**rnc1 (RNA-binding protein rnc1), Schizosaccharomyces pombe [O74919]**

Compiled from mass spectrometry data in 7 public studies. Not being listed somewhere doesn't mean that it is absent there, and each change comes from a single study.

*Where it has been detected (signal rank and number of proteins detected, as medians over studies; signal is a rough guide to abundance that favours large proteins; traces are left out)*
- cultured cells; no. 480 of 2400 (3 studies, 470 to 520)

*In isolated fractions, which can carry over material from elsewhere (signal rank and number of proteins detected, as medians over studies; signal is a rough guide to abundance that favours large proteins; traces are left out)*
- cultured cells, culture medium; no. 560 of 2800 (1 study)

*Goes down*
- phosphate-free medium for 8 h vs before starvation — Schizosaccharomyces pombe whole-cell lysates — 1.4-fold
- phosphate-free medium for 12 h vs before starvation — Schizosaccharomyces pombe whole-cell lysates — 1.4-fold
- phosphate-free medium for 24 h vs before starvation — Schizosaccharomyces pombe whole-cell lysates — 1.4-fold
- phosphate starvation for 12 h vs phosphate-replete medium — culture medium of Schizosaccharomyces pombe cells grown in defined synthetic medium for 12 h — 2.4-fold (n=3)

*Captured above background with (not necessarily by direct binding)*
- Bin3-Protein A pull-down vs untagged control pull-down — Protein A pull-downs from Schizosaccharomyces pombe cells — quantified only in Bin3 bait (n=2)
- Epe1ΔN150-GFP pull-down vs untagged control — anti-GFP pull-downs from Schizosaccharomyces pombe cells — 2.2-fold (n=3)